# Membrane protein (SCO2616) in Streptomyces coelicolor

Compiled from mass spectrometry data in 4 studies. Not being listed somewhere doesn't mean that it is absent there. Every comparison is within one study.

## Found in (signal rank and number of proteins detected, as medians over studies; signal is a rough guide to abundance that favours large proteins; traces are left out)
cultured cells  no. 830 of 1900 (4 studies, 560 to 1300)

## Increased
M1152 vs M145 at 33 h after inoculation, in mycelium of Streptomyces coelicolor M1152 from batch fermentations vs mycelium of Streptomyces coelicolor M145 from batch fermentations: 2.2-fold (n=3)

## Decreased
strain 8H1B vs wild type, in Streptomyces coelicolor colonies grown on SFM agar: 1.8-fold (n=3)
strain 9H1A vs wild type, in Streptomyces coelicolor colonies grown on SFM agar: 2.4-fold (n=3)
strain 9H1B vs wild type, in Streptomyces coelicolor colonies grown on SFM agar: 3-fold (n=3)